Metabolites detected in human EDTA plasma from women with triple-negative breast cancer and cancer-free women by reversed-phase LC-MS

EDTA blood plasma was collected from women newly diagnosed with triple-negative breast cancer before neoadjuvant chemotherapy (and, for most, again after four cycles), and from cancer-free women followed in a high-risk cohort. Small molecules were extracted with methanol and profiled by untargeted reversed-phase liquid chromatography–mass spectrometry in positive ion mode. The study focused on circulating acetylated polyamines, which are products of polyamine catabolism and have been linked to breast cancer.

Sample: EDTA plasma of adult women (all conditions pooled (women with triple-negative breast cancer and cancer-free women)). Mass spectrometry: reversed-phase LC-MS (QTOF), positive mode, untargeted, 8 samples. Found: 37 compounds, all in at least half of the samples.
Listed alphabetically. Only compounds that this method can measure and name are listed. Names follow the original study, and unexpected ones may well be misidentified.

1-Methylhistidine
Arginine
Caffeine
CAR 16:0
CAR 18:2
Carnitine
Choline
Cortisone
Deoxycarnitine
Diacetylspermine
Glucose
Glutamic acid
Glutamine
Glycerophosphocholine
Histidine
Hypoxanthine
Indole-3-acetaldehyde
Lauric acid
Lidocaine
LPC 14:0
LPC 16:1
LPC 17:0
LPC 18:1
LPC 18:2
LPC 20:4
LPC 24:0
LPC O-18:1
LPE 18:2
LPE 22:0
Metformin
MG 18:2
N-(3-Acetamidopropyl)pyrrolidin-2-one
N8-Acetylspermidine
Phenylacetylglutamine
Piperine
Proline
Symmetric dimethylarginine or Asymmetric dimethylarginine

The detected compounds include many lysophosphatidylcholines, carnitine and acylcarnitines, amino acids, and the acetylated polyamines diacetylspermine, N8-acetylspermidine and N-(3-acetamidopropyl)pyrrolidin-2-one. Caffeine, piperine, metformin and lidocaine are exogenous and reflect diet, medication or clinical procedures rather than endogenous metabolism. The list is unranked, so it says nothing about relative amounts.